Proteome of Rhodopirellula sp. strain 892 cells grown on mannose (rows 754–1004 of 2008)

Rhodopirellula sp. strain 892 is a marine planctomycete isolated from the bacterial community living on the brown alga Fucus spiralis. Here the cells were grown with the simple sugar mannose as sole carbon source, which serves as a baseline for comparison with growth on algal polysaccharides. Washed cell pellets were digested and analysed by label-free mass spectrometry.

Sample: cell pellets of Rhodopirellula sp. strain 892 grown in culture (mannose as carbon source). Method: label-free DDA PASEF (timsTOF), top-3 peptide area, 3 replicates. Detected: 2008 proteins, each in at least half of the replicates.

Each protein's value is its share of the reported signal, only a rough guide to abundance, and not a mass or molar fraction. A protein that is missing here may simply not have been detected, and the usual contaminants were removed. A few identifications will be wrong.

754. NNIAPDME_01951 hypothetical protein  0.015%
755. NNIAPDME_04507 Copper-exporting P-type ATPase  0.015%
756. NNIAPDME_00281 Peroxide stress resistance protein YaaA  0.015%
757. NNIAPDME_02739 hypothetical protein  0.015%
758. NNIAPDME_02819 Chaperone protein DnaK  0.015%
759. NNIAPDME_05831 hypothetical protein  0.015%
760. NNIAPDME_00082 hypothetical protein  0.015%
761. NNIAPDME_04993 hypothetical protein  0.015%
762. NNIAPDME_04389 Dihydrolipoyl dehydrogenase  0.015%
763. NNIAPDME_05337 Aconitate hydratase A  0.014%
764. NNIAPDME_00960 hypothetical protein  0.014%
765. NNIAPDME_06785 Macrolide export ATP-binding/permease protein MacB  0.014%
766. NNIAPDME_03609 hypothetical protein  0.014%
767. NNIAPDME_02390 hypothetical protein  0.014%
768. NNIAPDME_01815 Phosphoglucomutase  0.014%
769. NNIAPDME_06509 GTP-binding protein TypA/BipA  0.014%
770. NNIAPDME_02862 PqqA peptide cyclase  0.014%
771. NNIAPDME_01324 hypothetical protein  0.014%
772. NNIAPDME_02246 Argininosuccinate synthase  0.014%
773. NNIAPDME_00325 hypothetical protein  0.014%
774. NNIAPDME_02243 Periplasmic pH-dependent serine endoprotease DegQ  0.014%
775. NNIAPDME_02199 hypothetical protein  0.014%
776. NNIAPDME_05642 hypothetical protein  0.014%
777. NNIAPDME_02371 Superoxide dismutase  0.014%
778. NNIAPDME_00409 hypothetical protein  0.014%
779. NNIAPDME_06728 hypothetical protein  0.014%
780. NNIAPDME_02366 Sulfite reductase  0.014%
781. NNIAPDME_02906 hypothetical protein  0.014%
782. NNIAPDME_03399 Succinate--CoA ligase  0.014%
783. NNIAPDME_05076 hypothetical protein  0.014%
784. NNIAPDME_03292 hypothetical protein  0.014%
785. NNIAPDME_06604 hypothetical protein  0.014%
786. NNIAPDME_05839 hypothetical protein  0.014%
787. NNIAPDME_01624 hypothetical protein  0.014%
788. NNIAPDME_06454 Tol-Pal system protein TolQ  0.014%
789. NNIAPDME_01923 hypothetical protein  0.013%
790. NNIAPDME_03548 3-isopropylmalate dehydrogenase  0.013%
791. NNIAPDME_03806 hypothetical protein  0.013%
792. NNIAPDME_06822 hypothetical protein  0.013%
793. NNIAPDME_03683 Tetracycline resistance protein class C  0.013%
794. NNIAPDME_04035 Exopolyphosphatase  0.013%
795. NNIAPDME_01928 hypothetical protein  0.013%
796. NNIAPDME_02724 hypothetical protein  0.013%
797. NNIAPDME_04985 hypothetical protein  0.013%
798. NNIAPDME_00259 hypothetical protein  0.013%
799. NNIAPDME_00085 Serine/threonine-protein kinase PknD  0.013%
800. NNIAPDME_04665 Undecaprenyl-phosphate mannosyltransferase  0.013%
801. NNIAPDME_03330 Acetyl-coenzyme A carboxylase carboxyl transferase subunit beta  0.013%
802. NNIAPDME_03459 Serine/threonine-protein kinase PknD  0.013%
803. NNIAPDME_05597 Adaptive-response sensory-kinase SasA  0.013%
804. NNIAPDME_03822 Glycogen synthase  0.013%
805. NNIAPDME_06843 Adaptive-response sensory-kinase SasA  0.013%
806. NNIAPDME_03311 hypothetical protein  0.013%
807. NNIAPDME_01326 30S ribosomal protein S1  0.013%
808. NNIAPDME_01612 Serine/threonine-protein kinase PknD  0.013%
809. NNIAPDME_06674 hypothetical protein  0.013%
810. NNIAPDME_05966 hypothetical protein  0.013%
811. NNIAPDME_02758 hypothetical protein  0.013%
812. NNIAPDME_06117 hypothetical protein  0.013%
813. NNIAPDME_03334 hypothetical protein  0.013%
814. NNIAPDME_03910 L-threonine 3-dehydrogenase  0.013%
815. NNIAPDME_01735 Nitrogen regulatory protein P-II  0.013%
816. NNIAPDME_06202 hypothetical protein  0.013%
817. NNIAPDME_05073 Ethanolamine utilization protein EutM  0.013%
818. NNIAPDME_01351 Beta-barrel assembly-enhancing protease  0.013%
819. NNIAPDME_06175 hypothetical protein  0.013%
820. NNIAPDME_04984 hypothetical protein  0.013%
821. NNIAPDME_02196 hypothetical protein  0.012%
822. NNIAPDME_03358 hypothetical protein  0.012%
823. NNIAPDME_01335 hypothetical protein  0.012%
824. NNIAPDME_06875 hypothetical protein  0.012%
825. NNIAPDME_01739 hypothetical protein  0.012%
826. NNIAPDME_01994 hypothetical protein  0.012%
827. NNIAPDME_02428 hypothetical protein  0.012%
828. NNIAPDME_05765 hypothetical protein  0.012%
829. NNIAPDME_00149 Fructose-bisphosphate aldolase class 2  0.012%
830. NNIAPDME_06444 hypothetical protein  0.012%
831. NNIAPDME_00863 hypothetical protein  0.012%
832. NNIAPDME_06867 hypothetical protein  0.012%
833. NNIAPDME_00682 hypothetical protein  0.012%
834. NNIAPDME_01851 Ribosome hibernation promoting factor  0.012%
835. NNIAPDME_05029 Chemotaxis protein PomA  0.012%
836. NNIAPDME_01669 Uridylate kinase  0.012%
837. NNIAPDME_05717 DNA-directed RNA polymerase subunit alpha  0.012%
838. NNIAPDME_04934 hypothetical protein  0.012%
839. NNIAPDME_03341 hypothetical protein  0.012%
840. NNIAPDME_05139 hypothetical protein  0.012%
841. NNIAPDME_01919 hypothetical protein  0.012%
842. NNIAPDME_05420 hypothetical protein  0.012%
843. NNIAPDME_06752 Serine/threonine-protein kinase PknD  0.012%
844. NNIAPDME_06881 hypothetical protein  0.012%
845. NNIAPDME_06859 hypothetical protein  0.012%
846. NNIAPDME_05916 L-fucose isomerase  0.012%
847. NNIAPDME_01974 Threonine--tRNA ligase  0.012%
848. NNIAPDME_05900 hypothetical protein  0.012%
849. NNIAPDME_02926 hypothetical protein  0.012%
850. NNIAPDME_05713 Cardiolipin synthase A  0.012%
851. NNIAPDME_03429 Phospho-2-dehydro-3-deoxyheptonate aldolase  0.012%
852. NNIAPDME_04830 hypothetical protein  0.012%
853. NNIAPDME_01600 Phosphomethylpyrimidine synthase  0.012%
854. NNIAPDME_00694 hypothetical protein  0.012%
855. NNIAPDME_00695 hypothetical protein  0.012%
856. NNIAPDME_02738 hypothetical protein  0.012%
857. NNIAPDME_01644 hypothetical protein  0.012%
858. NNIAPDME_06643 hypothetical protein  0.012%
859. NNIAPDME_01152 Efflux pump membrane transporter BepE  0.012%
860. NNIAPDME_04887 Inosose dehydratase  0.012%
861. NNIAPDME_03534 Twitching mobility protein  0.012%
862. NNIAPDME_01770 hypothetical protein  0.011%
863. NNIAPDME_02008 Enoyl-[acyl-carrier-protein] reductase  0.011%
864. NNIAPDME_02389 UDP-glucose:undecaprenyl-phosphate glucose-1-phosphate transferase  0.011%
865. NNIAPDME_01151 Multidrug resistance protein MdtA  0.011%
866. NNIAPDME_01068 ATP-dependent DNA helicase PcrA  0.011%
867. NNIAPDME_01907 Vitamin B12 import ATP-binding protein BtuD  0.011%
868. NNIAPDME_00119 Cation/acetate symporter ActP  0.011%
869. NNIAPDME_02726 50S ribosomal protein L7/L12  0.011%
870. NNIAPDME_02395 UDP-glucose 4-epimerase  0.011%
871. NNIAPDME_00031 hypothetical protein  0.011%
872. NNIAPDME_04727 Inositol 2-dehydrogenase/D-chiro-inositol 3-dehydrogenase  0.011%
873. NNIAPDME_02866 hypothetical protein  0.011%
874. NNIAPDME_04076 hypothetical protein  0.011%
875. NNIAPDME_05412 hypothetical protein  0.011%
876. NNIAPDME_03905 hypothetical protein  0.011%
877. NNIAPDME_02607 hypothetical protein  0.011%
878. NNIAPDME_05163 hypothetical protein  0.011%
879. NNIAPDME_05968 Protein translocase subunit SecA  0.011%
880. NNIAPDME_00269 hypothetical protein  0.011%
881. NNIAPDME_04644 Multidrug resistance protein MdtA  0.011%
882. NNIAPDME_02794 Protein RecA  0.011%
883. NNIAPDME_06366 Multidrug resistance protein MdtC  0.011%
884. NNIAPDME_02771 hypothetical protein  0.011%
885. NNIAPDME_03329 Serine/threonine-protein kinase PknB  0.011%
886. NNIAPDME_06305 hypothetical protein  0.011%
887. NNIAPDME_01788 Glucose-6-phosphate isomerase  0.011%
888. NNIAPDME_01745 hypothetical protein  0.011%
889. NNIAPDME_03838 hypothetical protein  0.011%
890. NNIAPDME_03439 hypothetical protein  0.011%
891. NNIAPDME_03541 hypothetical protein  0.011%
892. NNIAPDME_02342 hypothetical protein  0.011%
893. NNIAPDME_01450 hypothetical protein  0.011%
894. NNIAPDME_06851 Uridylate kinase  0.011%
895. NNIAPDME_05840 hypothetical protein  0.011%
896. NNIAPDME_06465 hypothetical protein  0.011%
897. NNIAPDME_02786 3' 5'-cyclic adenosine monophosphate phosphodiesterase CpdA  0.011%
898. NNIAPDME_02843 Serine/threonine-protein kinase PknD  0.011%
899. NNIAPDME_00266 O-acetylserine sulfhydrylase  0.01%
900. NNIAPDME_05065 Methylthioribulose-1-phosphate dehydratase  0.01%
901. NNIAPDME_04608 hypothetical protein  0.01%
902. NNIAPDME_05406 hypothetical protein  0.01%
903. NNIAPDME_06021 hypothetical protein  0.01%
904. NNIAPDME_06452 hypothetical protein  0.01%
905. NNIAPDME_00397 hypothetical protein  0.01%
906. NNIAPDME_03390 Adaptive-response sensory-kinase SasA  0.01%
907. NNIAPDME_00668 Polyol:NADP oxidoreductase  0.01%
908. NNIAPDME_01299 hypothetical protein  0.01%
909. NNIAPDME_03505 Glutamine--fructose-6-phosphate aminotransferase [isomerizing]  0.01%
910. NNIAPDME_00172 2-alkyl-3-oxoalkanoate reductase  0.01%
911. NNIAPDME_03195 hypothetical protein  0.01%
912. NNIAPDME_03581 hypothetical protein  0.01%
913. NNIAPDME_02706 putative protein YehL  0.01%
914. NNIAPDME_06367 hypothetical protein  0.01%
915. NNIAPDME_06558 hypothetical protein  0.0099%
916. NNIAPDME_06023 hypothetical protein  0.0099%
917. NNIAPDME_00592 Sensor histidine kinase RcsC  0.0099%
918. NNIAPDME_03313 hypothetical protein  0.0099%
919. NNIAPDME_04755 hypothetical protein  0.0099%
920. NNIAPDME_06878 Carbamoyl-phosphate synthase small chain  0.0099%
921. NNIAPDME_01811 RNA polymerase sigma factor SigA  0.0098%
922. NNIAPDME_04843 hypothetical protein  0.0098%
923. NNIAPDME_03491 putative protein  0.0098%
924. NNIAPDME_05110 Macrolide export protein MacA  0.0097%
925. NNIAPDME_03818 D-inositol-3-phosphate glycosyltransferase  0.0097%
926. NNIAPDME_02212 Energy-dependent translational throttle protein EttA  0.0097%
927. NNIAPDME_02548 hypothetical protein  0.0096%
928. NNIAPDME_05777 hypothetical protein  0.0096%
929. NNIAPDME_00245 Chromosome partition protein Smc  0.0096%
930. NNIAPDME_01022 hypothetical protein  0.0096%
931. NNIAPDME_04269 hypothetical protein  0.0096%
932. NNIAPDME_01965 hypothetical protein  0.0095%
933. NNIAPDME_05682 hypothetical protein  0.0095%
934. NNIAPDME_03013 hypothetical protein  0.0095%
935. NNIAPDME_01077 Methylmalonyl-CoA mutase large subunit  0.0095%
936. NNIAPDME_05391 hypothetical protein  0.0095%
937. NNIAPDME_06682 hypothetical protein  0.0095%
938. NNIAPDME_03312 hypothetical protein  0.0094%
939. NNIAPDME_05564 hypothetical protein  0.0094%
940. NNIAPDME_00678 hypothetical protein  0.0094%
941. NNIAPDME_03607 hypothetical protein  0.0094%
942. NNIAPDME_02355 Transaldolase  0.0094%
943. NNIAPDME_03680 Twitching mobility protein  0.0093%
944. NNIAPDME_05701 hypothetical protein  0.0093%
945. NNIAPDME_05499 hypothetical protein  0.0093%
946. NNIAPDME_03726 Sensor histidine kinase RcsC  0.0093%
947. NNIAPDME_02530 hypothetical protein  0.0093%
948. NNIAPDME_01382 hypothetical protein  0.0093%
949. NNIAPDME_05798 hypothetical protein  0.0093%
950. NNIAPDME_02277 hypothetical protein  0.0092%
951. NNIAPDME_00311 hypothetical protein  0.0092%
952. NNIAPDME_05691 hypothetical protein  0.0092%
953. NNIAPDME_01380 hypothetical protein  0.0092%
954. NNIAPDME_06702 hypothetical protein  0.0092%
955. NNIAPDME_03416 hypothetical protein  0.0091%
956. NNIAPDME_01817 Bifunctional enzyme CysN/CysC  0.0091%
957. NNIAPDME_02883 hypothetical protein  0.0091%
958. NNIAPDME_03839 Glycogen synthase  0.0091%
959. NNIAPDME_04764 hypothetical protein  0.0091%
960. NNIAPDME_02338 hypothetical protein  0.009%
961. NNIAPDME_02105 RNA polymerase-associated protein RapA  0.009%
962. NNIAPDME_03848 Trk system potassium uptake protein TrkH  0.009%
963. NNIAPDME_05448 hypothetical protein  0.009%
964. NNIAPDME_06634 hypothetical protein  0.0089%
965. NNIAPDME_05790 NAD/NADP-dependent betaine aldehyde dehydrogenase  0.0089%
966. NNIAPDME_05064 L-lactate dehydrogenase  0.0089%
967. NNIAPDME_06461 Putative nucleoside permease NupX  0.0089%
968. NNIAPDME_06876 CDP-diacylglycerol--glycerol-3-phosphate 3-phosphatidyltransferase  0.0088%
969. NNIAPDME_06795 hypothetical protein  0.0088%
970. NNIAPDME_00065 hypothetical protein  0.0088%
971. NNIAPDME_05422 hypothetical protein  0.0087%
972. NNIAPDME_00249 hypothetical protein  0.0087%
973. NNIAPDME_00327 hypothetical protein  0.0087%
974. NNIAPDME_05146 hypothetical protein  0.0087%
975. NNIAPDME_03902 hypothetical protein  0.0087%
976. NNIAPDME_05048 hypothetical protein  0.0087%
977. NNIAPDME_02411 Outer membrane protein assembly factor BamB  0.0086%
978. NNIAPDME_02146 hypothetical protein  0.0086%
979. NNIAPDME_02592 hypothetical protein  0.0086%
980. NNIAPDME_05424 hypothetical protein  0.0086%
981. NNIAPDME_05421 hypothetical protein  0.0086%
982. NNIAPDME_01734 Bifunctional uridylyltransferase/uridylyl-removing enzyme  0.0086%
983. NNIAPDME_04931 hypothetical protein  0.0085%
984. NNIAPDME_03824 hypothetical protein  0.0085%
985. NNIAPDME_02822 Dihydrolipoyl dehydrogenase  0.0085%
986. NNIAPDME_06405 hypothetical protein  0.0085%
987. NNIAPDME_06363 hypothetical protein  0.0085%
988. NNIAPDME_02337 hypothetical protein  0.0085%
989. NNIAPDME_00584 L-seryl-tRNA(Sec) selenium transferase  0.0085%
990. NNIAPDME_01918 hypothetical protein  0.0085%
991. NNIAPDME_02698 Na(+)/H(+) antiporter subunit D1  0.0084%
992. NNIAPDME_03357 hypothetical protein  0.0084%
993. NNIAPDME_00691 Enoyl-[acyl-carrier-protein] reductase  0.0084%
994. NNIAPDME_06183 hypothetical protein  0.0084%
995. NNIAPDME_06781 Phosphoribosylamine--glycine ligase  0.0083%
996. NNIAPDME_06671 RNA polymerase sigma factor SigA  0.0083%
997. NNIAPDME_01451 Cobalt/magnesium transport protein CorA  0.0083%
998. NNIAPDME_06077 hypothetical protein  0.0083%
999. NNIAPDME_02127 hypothetical protein  0.0083%
1000. NNIAPDME_00228 Amylosucrase  0.0083%
1001. NNIAPDME_06122 Multidrug resistance protein MdtA  0.0083%
1002. NNIAPDME_04664 hypothetical protein  0.0083%
1003. NNIAPDME_02037 hypothetical protein  0.0082%
1004. NNIAPDME_04064 Signal recognition particle protein  0.0082%